Proteome of sorted astrocytes from sham-operated 3-month-old male mice [1-248 of 5474]

Astrocytes were isolated by fluorescence-activated sorting with the ACSA-2 antibody from one brain hemisphere of young adult (3-month-old) male C57BL/6 mice. The animals received only sham surgery, a scalp incision without craniectomy or cortical impact, and serve as uninjured controls in a traumatic brain injury study. The ACSA-2 antibody recognizes the β2 subunit of the Na+/K+-ATPase, which is enriched on astrocytes.

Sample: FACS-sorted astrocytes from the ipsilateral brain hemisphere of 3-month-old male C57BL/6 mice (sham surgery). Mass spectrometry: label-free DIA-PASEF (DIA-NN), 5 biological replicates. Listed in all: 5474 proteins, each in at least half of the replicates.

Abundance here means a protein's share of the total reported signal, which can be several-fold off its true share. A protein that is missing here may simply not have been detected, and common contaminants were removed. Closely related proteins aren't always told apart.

Rank,Gene,Protein id,Protein name,Amount (%),Seen in
1,H2bc21,Q64524,Histone H2B type 2-E,1.7,5/5
2,Ckb,Q04447,Creatine kinase B-type,1.3,5/5
3,Actg1,P63260,"Actin, cytoplasmic 2",1.2,5/5
4,H2az2,Q3THW5,Histone H2A.V,1.2,5/5
5,Atp1a2,Q6PIE5,Sodium/potassium-transporting ATPase subunit alpha-2,0.97,5/5
6,Atp5f1b,P56480,"ATP synthase F(1) complex catalytic subunit beta, mitochondrial",0.93,5/5
7,Hnrnpa2b1,O88569,Heterogeneous nuclear ribonucleoproteins A2/B1,0.86,5/5
8,Glul,P15105,Glutamine synthetase,0.85,5/5
9,Glud1,P26443,"Glutamate dehydrogenase 1, mitochondrial",0.79,5/5
10,Tuba4a,P68368,Tubulin alpha-4A chain,0.76,5/5
11,Cs,Q9CZU6,"Citrate synthase, mitochondrial",0.75,5/5
12,H4c1,P62806,Histone H4,0.74,5/5
13,Dbi,P31786,Acyl-CoA-binding protein,0.66,5/5
14,Aldoc,P05063,Fructose-bisphosphate aldolase C,0.64,5/5
15,Aco2,Q99KI0,"Aconitate hydratase, mitochondrial",0.59,5/5
16,Tubb4a,Q9D6F9,Tubulin beta-4A chain,0.57,5/5
17,H1-3,P43277,Histone H1.3,0.56,5/5
18,Actbl2,Q8BFZ3,Beta-actin-like protein 2,0.55,5/5
19,Mdh2,P08249,"Malate dehydrogenase, mitochondrial",0.51,5/5
20,Ubb/Ubc/Rps27a/…,P0CG49,Polyubiquitin-B,0.5,5/5
21,Hspe1,Q64433,"10 kDa heat shock protein, mitochondrial",0.5,5/5
22,Atp5f1a,Q03265,"ATP synthase F(1) complex subunit alpha, mitochondrial",0.48,5/5
23,Prdx6,O08709,Peroxiredoxin-6,0.48,5/5
24,H2bc18,Q64525,Histone H2B type 2-B,0.48,5/5
25,Prdx1,P35700,Peroxiredoxin-1,0.47,5/5
26,Gstm1,P10649,Glutathione S-transferase Mu 1,0.47,5/5
27,H1-4,P43274,Histone H1.4,0.47,5/5
28,Ppia,P17742,Peptidyl-prolyl cis-trans isomerase A,0.46,5/5
29,Tuba1c,P68373,Tubulin alpha-1C chain,0.44,5/5
30,Atp1b2,P14231,Sodium/potassium-transporting ATPase subunit beta-2,0.43,5/5
31,Hspa5,P20029,Endoplasmic reticulum chaperone BiP,0.42,5/5
32,Slc1a2,P43006,Excitatory amino acid transporter 2,0.41,5/5
33,Ldhb,P16125,L-lactate dehydrogenase B chain,0.4,5/5
34,Cox5b,P19536,"Cytochrome c oxidase subunit 5B, mitochondrial",0.38,5/5
35,Mtatp8,P03930,ATP synthase F(0) complex subunit 8,0.38,5/5
36,Calm3,P0DP28,Calmodulin-3,0.37,5/5
37,G3bp1,P97855,Ras GTPase-activating protein-binding protein 1,0.37,5/5
38,Abat,P61922,"4-aminobutyrate aminotransferase, mitochondrial",0.36,5/5
39,Eef1a1,P10126,Elongation factor 1-alpha 1,0.36,5/5
40,Cox5a,P12787,"Cytochrome c oxidase subunit 5A, mitochondrial",0.35,5/5
41,Hspa8,P63017,Heat shock cognate 71 kDa protein,0.34,5/5
42,Serpinb1a,Q9D154,Leukocyte elastase inhibitor A,0.33,5/5
43,Tubb2b,Q9CWF2,Tubulin beta-2B chain,0.33,5/5
44,Eno1,P17182,Alpha-enolase,0.33,5/5
45,Gapdh,P16858,Glyceraldehyde-3-phosphate dehydrogenase,0.32,5/5
46,Ywhae,P62259,14-3-3 protein epsilon,0.31,5/5
47,Prdx5,P99029,"Peroxiredoxin-5, mitochondrial",0.31,5/5
48,Aldh2,P47738,"Aldehyde dehydrogenase, mitochondrial",0.3,5/5
49,Slc6a11,P31650,Sodium- and chloride-dependent GABA transporter 3,0.3,5/5
50,Hsp90aa1,P07901,Heat shock protein HSP 90-alpha,0.29,5/5
51,Ca2,P00920,Carbonic anhydrase 2,0.28,5/5
52,Atp5me,Q06185,"ATP synthase F(0) complex subunit e, mitochondrial",0.27,5/5
53,H2ac4/H2ac6/H2ac7/…,C0HKE1,Histone H2A type 1-B,0.26,5/5
54,Dpysl2,O08553,Dihydropyrimidinase-related protein 2,0.26,5/5
55,Sod1,P08228,Superoxide dismutase [Cu-Zn],0.26,5/5
56,Calr,P14211,Calreticulin,0.26,5/5
57,Slc6a6,O35316,Sodium- and chloride-dependent taurine transporter,0.25,5/5
58,Arhgdia,Q99PT1,Rho GDP-dissociation inhibitor 1,0.25,5/5
59,Aldh6a1,Q9EQ20,"Methylmalonate-semialdehyde/malonate-semialdehyde dehydrogenase [acylating], mitochondrial",0.25,5/5
60,Atp5pf,P97450,"ATP synthase peripheral stalk subunit F6, mitochondrial",0.25,5/5
61,Qdpr,Q8BVI4,Dihydropteridine reductase,0.25,5/5
62,Hsp90b1,P08113,Endoplasmin,0.24,5/5
63,Tst,P52196,Thiosulfate sulfurtransferase,0.24,5/5
64,Mbp,P04370,Myelin basic protein,0.24,5/5
65,Srsf4,Q8VE97,Serine/arginine-rich splicing factor 4,0.24,5/5
66,Glo1,Q9CPU0,Lactoylglutathione lyase,0.23,5/5
67,Prdx3,P20108,"Thioredoxin-dependent peroxide reductase, mitochondrial",0.23,5/5
68,Ndufa4,Q62425,Cytochrome c oxidase subunit NDUFA4,0.23,5/5
69,Gnao1,P18872,Guanine nucleotide-binding protein G(o) subunit alpha,0.23,5/5
70,H1-0,P10922,Histone H1.0,0.22,5/5
71,Acat1,Q8QZT1,"Acetyl-CoA acetyltransferase, mitochondrial",0.22,5/5
72,Ywhaz,P63101,14-3-3 protein zeta/delta,0.22,5/5
73,Gfap,P03995,Glial fibrillary acidic protein,0.22,5/5
74,Atp5pd,Q9DCX2,"ATP synthase peripheral stalk subunit d, mitochondrial",0.22,5/5
75,Pkm,P52480,Pyruvate kinase PKM,0.21,5/5
76,Vdac2,Q60930,Non-selective voltage-gated ion channel VDAC2,0.21,5/5
77,Prdx2,Q61171,Peroxiredoxin-2,0.21,5/5
78,Trap1,Q9CQN1,"Heat shock protein 75 kDa, mitochondrial",0.21,5/5
79,Ctsd,P18242,Cathepsin D,0.21,5/5
80,Atp5mk,Q78IK2,"ATP synthase F(0) complex subunit k, mitochondrial",0.21,5/5
81,Cfl1,P18760,Cofilin-1,0.21,5/5
82,Canx,P35564,Calnexin,0.21,5/5
83,Uqcrfs1,Q9CR68,"Cytochrome b-c1 complex subunit Rieske, mitochondrial",0.21,5/5
84,Oat,P29758,"Ornithine aminotransferase, mitochondrial",0.2,5/5
85,Uqcrc1,Q9CZ13,"Cytochrome b-c1 complex subunit 1, mitochondrial",0.2,5/5
86,Rplp2,P99027,Large ribosomal subunit protein P2,0.2,5/5
87,Etfb,Q9DCW4,Electron transfer flavoprotein subunit beta,0.2,5/5
88,Cox7a2,P48771,"Cytochrome c oxidase subunit 7A2, mitochondrial",0.2,5/5
89,Atp5f1d,Q9D3D9,"ATP synthase F(1) complex subunit delta, mitochondrial",0.19,5/5
90,Lmna,P48678,Prelamin-A/C,0.18,5/5
91,Slc25a4,P48962,ADP/ATP translocase 1,0.18,5/5
92,Hspa9,P38647,"Stress-70 protein, mitochondrial",0.18,5/5
93,Cnp,P16330,"2',3'-cyclic-nucleotide 3'-phosphodiesterase",0.18,5/5
94,Cox4i1,P19783,"Cytochrome c oxidase subunit 4 isoform 1, mitochondrial",0.18,5/5
95,Hnrnpd,Q60668,Heterogeneous nuclear ribonucleoprotein D0,0.17,5/5
96,Sod2,P09671,"Superoxide dismutase [Mn], mitochondrial",0.17,5/5
97,Tubb4b,P68372,Tubulin beta-4B chain,0.17,5/5
98,Vdac1,Q60932,Non-selective voltage-gated ion channel VDAC1,0.17,5/5
99,Hnrnpa1,P49312,Heterogeneous nuclear ribonucleoprotein A1,0.17,5/5
100,Gstm5,P48774,Glutathione S-transferase Mu 5,0.17,5/5
101,Vim,P20152,Vimentin,0.17,5/5
102,Rab10,P61027,Ras-related protein Rab-10,0.17,5/5
103,Acaa2,Q8BWT1,"3-ketoacyl-CoA thiolase, mitochondrial",0.17,5/5
104,Aldh5a1,Q8BWF0,"Succinate-semialdehyde dehydrogenase, mitochondrial",0.17,5/5
105,Aldoa,P05064,Fructose-bisphosphate aldolase A,0.17,5/5
106,Slc3a2,P10852,Amino acid transporter heavy chain SLC3A2,0.16,5/5
107,Rbmx,Q9WV02,"RNA-binding motif protein, X chromosome",0.16,5/5
108,Hspd1,P63038,"60 kDa heat shock protein, mitochondrial",0.16,5/5
109,Cox7c,P17665,"Cytochrome c oxidase subunit 7C, mitochondrial",0.16,5/5
110,Hadhb,Q99JY0,"Trifunctional enzyme subunit beta, mitochondrial",0.16,5/5
111,Sfpq,Q8VIJ6,"Splicing factor, proline- and glutamine-rich",0.16,5/5
112,Acadl,P51174,"Long-chain specific acyl-CoA dehydrogenase, mitochondrial",0.15,5/5
113,Idh2,P54071,"Isocitrate dehydrogenase [NADP], mitochondrial",0.15,5/5
114,Gstp1,P19157,Glutathione S-transferase P 1,0.15,5/5
115,Idh3a,Q9D6R2,"Isocitrate dehydrogenase [NAD] subunit alpha, mitochondrial",0.15,5/5
116,Pygb,Q8CI94,"Glycogen phosphorylase, brain form",0.15,5/5
117,Aldh7a1,Q9DBF1,Alpha-aminoadipic semialdehyde dehydrogenase,0.15,5/5
118,Cox6c,Q9CPQ1,Cytochrome c oxidase subunit 6C,0.15,5/5
119,Tpi1,P17751,Triosephosphate isomerase,0.15,5/5
120,Mtco2,P00405,Cytochrome c oxidase subunit 2,0.15,5/5
121,Etfa,Q99LC5,"Electron transfer flavoprotein subunit alpha, mitochondrial",0.15,5/5
122,Hnrnpm,Q9D0E1,Heterogeneous nuclear ribonucleoprotein M,0.15,5/5
123,Mdh1,P14152,"Malate dehydrogenase, cytoplasmic",0.14,5/5
124,Rpsa,P14206,Small ribosomal subunit protein uS2,0.14,5/5
125,Scp2,P32020,Sterol carrier protein 2,0.14,5/5
126,Txn,P10639,Thioredoxin,0.14,5/5
127,Gng12,Q9DAS9,Guanine nucleotide-binding protein G(I)/G(S)/G(O) subunit gamma-12,0.14,5/5
128,Apoe,P08226,Apolipoprotein E,0.14,5/5
129,Lmnb2,P21619,Lamin-B2,0.14,5/5
130,Tra2b,P62996,Transformer-2 protein homolog beta,0.14,5/5
131,Pebp1,P70296,Phosphatidylethanolamine-binding protein 1,0.14,5/5
132,Tppp3,Q9CRB6,Tubulin polymerization-promoting protein family member 3,0.14,5/5
133,Gpd2,Q64521,"Glycerol-3-phosphate dehydrogenase, mitochondrial",0.14,5/5
134,Atp5f1e,P56382,"ATP synthase F(1) complex subunit epsilon, mitochondrial",0.14,5/5
135,Lmnb1,P14733,Lamin-B1,0.14,5/5
136,Anxa5,P48036,Annexin A5,0.13,5/5
137,Hsp90ab1,P11499,Heat shock protein HSP 90-beta,0.13,5/5
138,Fkbp2,P45878,Peptidyl-prolyl cis-trans isomerase FKBP2,0.13,5/5
139,Csrp1,P97315,Cysteine and glycine-rich protein 1,0.13,5/5
140,Hnrnpl,Q8R081,Heterogeneous nuclear ribonucleoprotein L,0.13,5/5
141,Rcn2,Q8BP92,Reticulocalbin-2,0.13,5/5
142,Eef1d,P57776,Elongation factor 1-delta,0.13,5/5
143,Ddx17,Q501J6,Probable ATP-dependent RNA helicase DDX17,0.13,5/5
144,Tppp,Q7TQD2,Tubulin polymerization-promoting protein,0.13,5/5
145,Uqcr10,Q8R1I1,Cytochrome b-c1 complex subunit 9,0.13,5/5
146,Acadm,P45952,"Medium-chain specific acyl-CoA dehydrogenase, mitochondrial",0.13,5/5
147,Erh,P84089,Enhancer of rudimentary homolog,0.13,5/5
148,Hnrnpk,P61979,Heterogeneous nuclear ribonucleoprotein K,0.13,5/5
149,Ndufa13,Q9ERS2,NADH dehydrogenase [ubiquinone] 1 alpha subcomplex subunit 13,0.12,5/5
150,Oxct1,Q9D0K2,"Succinyl-CoA:3-ketoacid coenzyme A transferase 1, mitochondrial",0.12,5/5
151,Hnrnpa3,Q8BG05,Heterogeneous nuclear ribonucleoprotein A3,0.12,5/5
152,Phgdh,Q61753,D-3-phosphoglycerate dehydrogenase,0.12,5/5
153,Dld,O08749,"Dihydrolipoyl dehydrogenase, mitochondrial",0.12,5/5
154,Uqcrc2,Q9DB77,"Cytochrome b-c1 complex subunit 2, mitochondrial",0.12,5/5
155,Slc25a3,Q8VEM8,Solute carrier family 25 member 3,0.12,5/5
156,Decr1,Q9CQ62,"2,4-dienoyl-CoA reductase [(3E)-enoyl-CoA-producing], mitochondrial",0.12,5/5
157,Hadh,Q61425,"Hydroxyacyl-coenzyme A dehydrogenase, mitochondrial",0.12,5/5
158,Fabp5,Q05816,Fatty acid-binding protein 5,0.12,5/5
159,Gnb2,P62880,Guanine nucleotide-binding protein G(I)/G(S)/G(T) subunit beta-2,0.12,5/5
160,Pdha1,P35486,"Pyruvate dehydrogenase E1 component subunit alpha, somatic form, mitochondrial",0.12,5/5
161,Atm,Q62388,Serine-protein kinase ATM,0.12,4/5
162,Hnrnpu,Q8VEK3,Heterogeneous nuclear ribonucleoprotein U,0.12,5/5
163,Sfxn5,Q925N0,Sideroflexin-5,0.12,5/5
164,Tkt,P40142,Transketolase,0.12,5/5
165,Ndufs3,Q9DCT2,"NADH dehydrogenase [ubiquinone] iron-sulfur protein 3, mitochondrial",0.12,5/5
166,Hint1,P70349,Adenosine 5'-monophosphoramidase HINT1,0.11,5/5
167,Hnrnpdl,Q9Z130,Heterogeneous nuclear ribonucleoprotein D-like,0.11,5/5
168,Cryab,P23927,Alpha-crystallin B chain,0.11,5/5
169,P4hb,P09103,Protein disulfide-isomerase,0.11,5/5
170,Pgk1,P09411,Phosphoglycerate kinase 1,0.11,5/5
171,Rab15,Q8K386,Ras-related protein Rab-15,0.11,5/5
172,Asrgl1,Q8C0M9,Isoaspartyl peptidase/L-asparaginase,0.11,5/5
173,Hnrnph1,O35737,Heterogeneous nuclear ribonucleoprotein H,0.11,5/5
174,Pfn1,P62962,Profilin-1,0.11,5/5
175,Rab5c,P35278,Ras-related protein Rab-5C,0.11,5/5
176,Pdhb,Q9D051,"Pyruvate dehydrogenase E1 component subunit beta, mitochondrial",0.11,5/5
177,Prxl2a,Q9CYH2,Peroxiredoxin-like 2A,0.11,5/5
178,Gnb1,P62874,Guanine nucleotide-binding protein G(I)/G(S)/G(T) subunit beta-1,0.11,5/5
179,Prdx4,O08807,Peroxiredoxin-4,0.11,5/5
180,Atp1b1,P14094,Sodium/potassium-transporting ATPase subunit beta-1,0.11,5/5
181,Nono,Q99K48,Non-POU domain-containing octamer-binding protein,0.11,5/5
182,Ivd,Q9JHI5,"Isovaleryl-CoA dehydrogenase, mitochondrial",0.11,5/5
183,Pdia3,P27773,Protein disulfide-isomerase A3,0.11,5/5
184,Gltp,Q9JL62,Glycolipid transfer protein,0.1,5/5
185,Sdhb,Q9CQA3,"Succinate dehydrogenase [ubiquinone] iron-sulfur subunit, mitochondrial",0.1,5/5
186,Ak3,Q9WTP7,"GTP:AMP phosphotransferase AK3, mitochondrial",0.1,5/5
187,Pc,Q05920,"Pyruvate carboxylase, mitochondrial",0.1,5/5
188,Pcyt1a,P49586,Choline-phosphate cytidylyltransferase A,0.1,5/5
189,Cpe,Q00493,Carboxypeptidase E,0.1,5/5
190,H3-5/H3-3a,P02301,Histone H3.3C,0.099,5/5
191,Cst3,P21460,Cystatin-C,0.097,5/5
192,S100b,P50114,Protein S100-B,0.097,5/5
193,Eci1,P42125,"Enoyl-CoA delta isomerase 1, mitochondrial",0.097,5/5
194,Banf1,O54962,Barrier-to-autointegration factor,0.096,5/5
195,Hnrnpc,Q9Z204,Heterogeneous nuclear ribonucleoproteins C1/C2,0.096,5/5
196,Gatd3,Q9D172,"Glutamine amidotransferase-like class 1 domain-containing protein 3, mitochondrial",0.095,5/5
197,Stmn1,P54227,Stathmin,0.095,5/5
198,Slc25a5,P51881,ADP/ATP translocase 2,0.094,5/5
199,Psat1,Q99K85,Phosphoserine aminotransferase,0.094,5/5
200,Ywhab,Q9CQV8,14-3-3 protein beta/alpha,0.093,5/5
201,Qki,Q9QYS9,KH domain-containing RNA-binding protein QKI,0.093,5/5
202,S100a1,P56565,Protein S100-A1,0.092,5/5
203,Rab11b,P46638,Ras-related protein Rab-11B,0.092,5/5
204,Ddah1,Q9CWS0,"N(G),N(G)-dimethylarginine dimethylaminohydrolase 1",0.092,5/5
205,Ywhaq,P68254,14-3-3 protein theta,0.092,5/5
206,Pfn2,Q9JJV2,Profilin-2,0.091,5/5
207,Dlst,Q9D2G2,"Dihydrolipoyllysine-residue succinyltransferase component of 2-oxoglutarate dehydrogenase complex, mitochondrial",0.091,5/5
208,Snrpd3,P62320,Small nuclear ribonucleoprotein Sm D3,0.091,5/5
209,Cyb5a,P56395,Cytochrome b5,0.09,5/5
210,Dynll2,Q9D0M5,"Dynein light chain 2, cytoplasmic",0.09,5/5
211,Fus,P56959,RNA-binding protein FUS,0.09,5/5
212,Slc1a3,P56564,Excitatory amino acid transporter 1,0.089,5/5
213,Map2k2,Q63932,Dual specificity mitogen-activated protein kinase kinase 2,0.089,5/5
214,Ndufs1,Q91VD9,"NADH-ubiquinone oxidoreductase 75 kDa subunit, mitochondrial",0.089,5/5
215,Rab6a,P35279,Ras-related protein Rab-6A,0.089,5/5
216,Srsf3,P84104,Serine/arginine-rich splicing factor 3,0.088,5/5
217,Prkcsh,O08795,Glucosidase 2 subunit beta,0.088,5/5
218,Ndufb3,Q9CQZ6,NADH dehydrogenase [ubiquinone] 1 beta subcomplex subunit 3,0.088,5/5
219,Ezr,P26040,Ezrin,0.087,5/5
220,S100a13,P97352,Protein S100-A13,0.087,5/5
221,Slc25a18,Q9DB41,Mitochondrial glutamate carrier 2,0.086,5/5
222,Sdha,Q8K2B3,"Succinate dehydrogenase [ubiquinone] flavoprotein subunit, mitochondrial",0.086,5/5
223,Suclg2,Q9Z2I8,"Succinate--CoA ligase [GDP-forming] subunit beta, mitochondrial",0.086,5/5
224,C1qbp,O35658,"Complement component 1 Q subcomponent-binding protein, mitochondrial",0.086,5/5
225,Ndufa2,Q9CQ75,NADH dehydrogenase [ubiquinone] 1 alpha subcomplex subunit 2,0.086,5/5
226,Myl6,Q60605,Myosin light polypeptide 6,0.086,5/5
227,Ahcyl1,Q80SW1,S-adenosylhomocysteine hydrolase-like protein 1,0.085,5/5
228,Slc27a1,Q60714,Long-chain fatty acid transport protein 1,0.085,5/5
229,Atp5mf,P56135,"ATP synthase F(0) complex subunit f, mitochondrial",0.085,5/5
230,Slc2a1,P17809,"Solute carrier family 2, facilitated glucose transporter member 1",0.085,5/5
231,Fkbp1a,P26883,Peptidyl-prolyl cis-trans isomerase FKBP1A,0.084,5/5
232,Rida,P52760,2-iminobutanoate/2-iminopropanoate deaminase,0.083,5/5
233,Ndufb10,Q9DCS9,NADH dehydrogenase [ubiquinone] 1 beta subcomplex subunit 10,0.083,5/5
234,Pgam1,Q9DBJ1,Phosphoglycerate mutase 1,0.083,5/5
235,Pfkm,P47857,"ATP-dependent 6-phosphofructokinase, muscle type",0.083,5/5
236,Echs1,Q8BH95,"Enoyl-CoA hydratase, mitochondrial",0.082,5/5
237,Hadha,Q8BMS1,"Trifunctional enzyme subunit alpha, mitochondrial",0.082,5/5
238,Ndufv2,Q9D6J6,"NADH dehydrogenase [ubiquinone] flavoprotein 2, mitochondrial",0.081,5/5
239,Slc6a1,P31648,Sodium- and chloride-dependent GABA transporter 1,0.081,5/5
240,Eci2,Q9WUR2,Enoyl-CoA delta isomerase 2,0.08,5/5
241,Tubb2a,Q7TMM9,Tubulin beta-2A chain,0.079,5/5
242,Srsf7,Q8BL97,Serine/arginine-rich splicing factor 7,0.079,5/5
243,Tubb6,Q922F4,Tubulin beta-6 chain,0.079,5/5
244,Got2,P05202,"Aspartate aminotransferase, mitochondrial",0.078,5/5
245,Taldo1,Q93092,Transaldolase,0.078,5/5
246,Hnrnph3,D3YWT1,Heterogeneous nuclear ribonucleoprotein H3,0.078,5/5
247,Macroh2a1,Q9QZQ8,Core histone macro-H2A.1,0.078,5/5
248,Ran,P62827,GTP-binding nuclear protein Ran,0.078,5/5

Astrocyte hallmarks rank high: glutamine synthetase, GLT-1 (Slc1a2), GAT3 (Slc6a11), aldolase C, GABA transaminase and the α2/β2 Na+/K+-ATPase pair. Atp1b2 is the sorting antigen itself. Mitochondrial enzymes of the citric acid cycle and ATP synthase are also abundant, and histones are prominent, as is usual for small numbers of sorted cells.